# igf2bp3-a (Insulin-like growth factor 2 mRNA-binding protein 3-A), Xenopus laevis

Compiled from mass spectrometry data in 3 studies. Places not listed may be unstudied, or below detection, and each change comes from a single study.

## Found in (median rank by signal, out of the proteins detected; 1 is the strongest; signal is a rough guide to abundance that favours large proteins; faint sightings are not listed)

• oocytes; #960 of 5100 (1 study)
• animal cap blastomeres; #470 of 740 (1 study)

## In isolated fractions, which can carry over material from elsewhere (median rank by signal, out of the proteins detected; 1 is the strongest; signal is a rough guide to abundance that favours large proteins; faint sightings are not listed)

• egg extract, sucrose gradient fraction; #280 of 2000 (1 study)

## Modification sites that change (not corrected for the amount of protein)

• T160 phosphorylation (O73932): Gwl depletion vs control antibody, 4 h after germinal vesicle breakdown [progesterone-matured Xenopus laevis oocytes injected with HA-TRIM21 mRNA]: 6.3× higher (n=5)